**Serum metabolites of gnotobiotic mice colonized with a six-member community including Clostridium sporogenes**

Germ-free adult male Swiss Webster mice were colonized with six human gut bacteria for four weeks before serum was collected. The community was Bacteroides thetaiotaomicron, Collinsella aerofaciens, Eubacterium rectale, Parabacteroides distasonis, Edwardsiella tarda and Clostridium sporogenes. C. sporogenes reduces aromatic amino acids, turning tryptophan into indolepropionic acid and phenylalanine into phenylpropionate, which the host converts to hippurate. Metabolites were measured by reversed-phase LC-MS in negative ion mode against authentic standards.

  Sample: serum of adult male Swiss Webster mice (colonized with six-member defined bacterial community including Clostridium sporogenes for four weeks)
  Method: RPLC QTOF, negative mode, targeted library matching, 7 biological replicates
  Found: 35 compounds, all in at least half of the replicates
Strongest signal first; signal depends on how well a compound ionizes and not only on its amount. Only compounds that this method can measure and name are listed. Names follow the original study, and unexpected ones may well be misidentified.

  Linoleic acid
  Palmitic acid
  Lactic acid
  Leucine or Norleucine
  Tryptophan
  Citric acid or Isocitric acid
  Phenylalanine
  Methylmalonic acid or Succinic acid
  Hexose
  Sebacic acid
  Hippuric acid
  Indolepropionic acid
  Tyrosine
  Indoxyl sulfate
  2,6-Dihydroxybenzoic acid
  Pantothenic acid
  Diacetyl
  Methionine
  Phenylacetylglycine
  3-Hydroxyisovaleric acid
  Uric acid
  Indolelactic acid
  Hydroxyphenyllactic acid
  Hexanoylglycine
  Isovalerylglycine
  2-Hydroxybutyric acid or 3-Hydroxybutyric acid or 3-Hydroxyisobutyric acid
  N-Butyrylglycine
  N-Acetylphenylalanine
  N-Formylmethionine
  N-Acetylleucine
  Cinnamoylglycine
  3-(4-Hydroxyphenyl)pyruvic acid
  Glutamic acid
  N-Acetyltryptophan
  Gluconic acid

Indolepropionic acid and hippuric acid are both detected. They are the expected products of reductive aromatic amino acid metabolism by C. sporogenes. Indoxyl sulfate, derived from bacterial indole, is also present.